Candida albicans orf19.10967 Genetic interactor of prohibitins 3, mitochondrial

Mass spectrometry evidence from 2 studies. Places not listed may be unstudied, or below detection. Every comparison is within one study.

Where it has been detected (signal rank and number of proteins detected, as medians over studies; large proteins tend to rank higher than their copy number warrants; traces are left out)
* cultured cells; rank 1500 of 3300 (1 study)
* bone marrow-derived macrophages (Mus musculus with Candida albicans); rank 5400 of 9300 (1 study)

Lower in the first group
* Lee medium vs YNB minimal medium, in Candida albicans SC5314 cells: 1.9x (n=4)